## ZMO0387 (Phage major head protein) in Zymomonas mobilis

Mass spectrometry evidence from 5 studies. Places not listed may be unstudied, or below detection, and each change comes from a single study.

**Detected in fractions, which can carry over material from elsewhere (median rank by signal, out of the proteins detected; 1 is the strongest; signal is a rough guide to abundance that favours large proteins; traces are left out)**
• cultured cells, culture medium	#250 of 1200 (1 study)

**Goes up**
• sucrose-adapted growth vs glucose growth, in cell pellets of Zymomonas mobilis ZM4 expressing Caulobacter crescentus glycosyl hydrolase GH3: 8.4x (n=3)
• sucrose-adapted growth vs glucose growth, in extracellular fraction (culture supernatant) of Zymomonas mobilis ZM4 expressing Caulobacter crescentus glycosyl hydrolase GH3: 7.3x (n=3)
• 50% hydrolysate vs minimal medium, in Zymomonas mobilis ZM4 cultures grown anaerobically: 3.5x (n=3)

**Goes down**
• oxygen exposure for 120 min vs anaerobic time zero, in Zymomonas mobilis ZM4 cultures in minimal glucose medium: 1.8x (n=3)
• cellobiose-adapted growth vs glucose growth, in extracellular fraction (culture supernatant) of Zymomonas mobilis ZM4 expressing Caulobacter crescentus glycosyl hydrolase GH3: 2.4x (n=3)
• aerobic vs anaerobic growth, rich medium, growth phase, in Zymomonas mobilis ZM4 cells grown in rich medium with glucose: quantified only in RMG anaerobic growth (n=3)
• aerobic vs anaerobic growth, rich medium, stationary phase, in Zymomonas mobilis ZM4 cells grown in rich medium with glucose: quantified only in RMG anaerobic stationary (n=3)
• 6 h vs first sample during ammonium-limited shift to N2 fixation, in anaerobic minimal-medium cultures of Zymomonas mobilis ZM4 grown on glucose: 2x (n=3)
• 25% hydrolysate vs minimal medium, in Zymomonas mobilis ZM4 cultures grown anaerobically: 56x (n=3)
• 100% hydrolysate vs minimal medium, in Zymomonas mobilis ZM4 cultures grown anaerobically: 17x (n=3)
• 0.3 M ethanol vs untreated minimal medium, in Zymomonas mobilis ZM4 cultures grown anaerobically: 1.9x (n=3)
• 0.6 M ethanol vs untreated minimal medium, in Zymomonas mobilis ZM4 cultures grown anaerobically: 2.2x (n=3); this study has 3 more such comparisons